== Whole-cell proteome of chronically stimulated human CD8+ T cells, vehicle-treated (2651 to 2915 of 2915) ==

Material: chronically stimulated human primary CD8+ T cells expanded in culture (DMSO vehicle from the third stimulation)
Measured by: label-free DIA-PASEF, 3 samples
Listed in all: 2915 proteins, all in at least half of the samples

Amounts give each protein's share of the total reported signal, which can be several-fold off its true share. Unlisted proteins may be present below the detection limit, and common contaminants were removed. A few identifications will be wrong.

Gene,Share (ppm),Seen in
UBR1,35,3/3
DCAF1,35,2/3
SLC33A1,35,3/3
EPB41,34,3/3
VAMP2,34,3/3
EHBP1L1,34,3/3
IPO8,34,2/3
ARAF,34,3/3
ALDH3A2,34,3/3
CNOT9,34,3/3
RPP30,34,3/3
PTP4A2,34,2/3
MSI2,34,3/3
PANK4,34,3/3
EIF2B2,33,3/3
SLC30A1,33,3/3
RTF2,33,3/3
GPATCH11,33,3/3
DHX8,33,2/3
PARVG,33,3/3
SLC25A22,33,3/3
SPTLC2,33,3/3
POLDIP3,33,3/3
RASSF5,33,2/3
PIK3CG,33,3/3
MRPS16,33,3/3
CLN6,33,3/3
GPSM3,33,2/3
ZW10,33,2/3
DHX36,33,3/3
NDUFB3,32,3/3
AFG2A,32,2/3
CLTB,32,3/3
ERI1,32,3/3
CD59,32,3/3
STAT2,32,2/3
IL2RB,32,3/3
TPP1,32,3/3
ARFIP1,32,3/3
NKRF,32,2/3
MRPL20,32,3/3
TMEM30A,32,3/3
PI4KA,32,3/3
UTP14A,31,3/3
HVCN1,31,3/3
SKIC3,31,3/3
POF1B,31,2/3
MB21D2,31,3/3
RABGGTB,31,3/3
HELZ2,31,3/3
PHF6,31,3/3
SEL1L,31,2/3
STX7,31,2/3
NSUN5,31,3/3
IFI16,30,3/3
GALK2,30,2/3
GSTM3,30,2/3
MGAT1,30,3/3
LGALS3BP,30,2/3
SLTM,30,2/3
MRPS17,30,3/3
TBCC,30,2/3
NCAPG,30,3/3
RBM15,30,3/3
PLPP1,30,3/3
KDM3B,30,3/3
MMUT,30,2/3
ADI1,30,3/3
POLR1B,30,2/3
TBCE,30,3/3
STK39,30,2/3
STAT6,30,2/3
CPT1A,30,3/3
NUCKS1,30,2/3
SATB1,30,2/3
MON2,30,3/3
DHX16,29,3/3
VPS13C,29,2/3
TBC1D22A,29,3/3
GATD1,29,3/3
HECTD1,29,3/3
PRKD2,29,3/3
RNF31,29,2/3
ARMC8,29,2/3
MOV10,29,2/3
PYCARD,29,3/3
BOLA2,29,2/3
RBM10,29,2/3
PTK2B,29,2/3
PPWD1,29,3/3
NDUFA6,28,2/3
CD7,28,2/3
MRPL38,28,2/3
AAAS,28,2/3
GOLGA3,28,3/3
DHX29,28,3/3
BTF3L4,28,2/3
CASP10,28,2/3
HDHD3,28,3/3
RBM26,28,3/3
CHCHD1,28,3/3
FXR2,28,3/3
NSA2,28,2/3
RFC1,28,3/3
NUDT19,28,2/3
WDR44,27,3/3
WDHD1,27,3/3
PREB,27,3/3
VPS35L,27,3/3
CLPTM1L,27,3/3
INTS2,27,2/3
EEA1,27,3/3
BMS1,27,2/3
GPD1L,27,2/3
FOCAD,27,2/3
PIK3R1,27,3/3
TRIP12,27,3/3
ATP6AP1,26,2/3
NOLC1,26,2/3
CCNH,26,3/3
BRCC3,26,3/3
UBXN7,26,2/3
CRYBG1,26,2/3
MAPK3,26,2/3
MARCKS,26,3/3
CD101,26,2/3
NDUFB9,26,2/3
DDX41,26,2/3
TIMM9,25,3/3
KIFBP,25,3/3
VPS16,25,2/3
AP3S1,25,2/3
TOP2B,25,2/3
APPL1,25,3/3
RGS3,25,3/3
KGD4,25,2/3
SLC4A7,24,3/3
DEGS1,24,3/3
VPS33A,24,2/3
CHP1,24,2/3
GAN,24,3/3
TTC27,24,2/3
SIL1,24,2/3
MCAT,24,2/3
UBE2Q1,24,2/3
EDF1,24,2/3
FBLN1,24,3/3
ZZEF1,24,2/3
ADD3,24,2/3
NR2C2AP,24,3/3
RPL22L1,24,3/3
DIP2B,23,3/3
VPS51,23,3/3
TSR2,23,2/3
ATP13A1,23,2/3
WBP11,23,2/3
NMRAL1,23,2/3
HBS1L,23,3/3
TBC1D5,23,2/3
MACF1,23,2/3
DDX56,23,2/3
SH3KBP1,22,2/3
TMEM106B,22,2/3
FGD3,22,3/3
RPAP3,22,2/3
MCFD2,22,3/3
COQ5,22,3/3
KIF2C,22,2/3
CUL5,22,2/3
TRAV12-2,22,3/3
SDCBP,22,2/3
SMN1,22,2/3
TTC5,21,3/3
PTGS2,21,2/3
SCRIB,21,2/3
RIN3,21,3/3
GSTZ1,21,3/3
ACTR10,21,2/3
ATAD3B,21,3/3
PPP2R5E,21,2/3
MAGT1,21,2/3
RRM2B,21,2/3
YIF1B,21,2/3
FIS1,21,2/3
KDELR1/KDELR2,20,2/3
NT5DC2,20,2/3
HMGN2,20,2/3
TIMM10B,20,2/3
UTP20,20,2/3
CDS2,20,3/3
NDC80,20,2/3
XPO4,20,3/3
DNAJC10,20,3/3
KIF15,19,2/3
ARIH1,19,2/3
RASSF2,19,2/3
ENOSF1,19,2/3
INTS13,19,2/3
CARS2,19,2/3
TCIRG1,19,2/3
WASHC4,19,3/3
SMCHD1,18,2/3
TXNDC15,18,3/3
ADPRH,18,2/3
GRAMD1A,18,2/3
ALG1,18,2/3
WASHC1/WASH3P/WASH2P,18,2/3
FLAD1,18,2/3
DFFA,18,2/3
PHF5A,18,2/3
LGALS3,17,2/3
CBS,17,2/3
UBE2G1,17,2/3
PGGT1B,17,2/3
GOPC,17,2/3
PNISR,17,2/3
RBM28,17,2/3
ASCC2,17,2/3
DPH1,16,2/3
COG3,16,2/3
DHRS3,16,2/3
FKBP15,16,3/3
SCFD2,16,2/3
NDUFS4,16,2/3
CHEK1,16,2/3
HELLS,16,2/3
COX6B1,16,2/3
NPC2,16,3/3
IFIT2,15,2/3
BLOC1S1,15,2/3
SBF1,15,2/3
ZC3H18,15,2/3
BAG5,15,2/3
MAPKAPK3,15,2/3
PIP5K1A,15,2/3
SH3GLB2,14,2/3
RGS14,14,2/3
COIL,14,2/3
NDUFA5,14,2/3
AKAP8,14,2/3
SHFL,14,2/3
TBC1D1,14,2/3
PYM1,14,2/3
BCL10,14,2/3
GOLPH3,14,2/3
GALNT7,13,2/3
TNIP1,13,2/3
TRIM33,13,2/3
VPS26B,12,2/3
SESN2,12,2/3
GIPC1,12,2/3
PTPN23,11,2/3
GINS1,11,2/3
MT-CO3,11,2/3
NRBF2,11,2/3
CPPED1,11,2/3
ACY1,10,2/3
DICER1,10,2/3
COQ7,9.9,2/3
TBK1,9.9,2/3
NLRX1,9.6,2/3
ARIH2,9.4,2/3
PEX19,8.4,2/3
METAP1,7.7,2/3
ATG7,7,2/3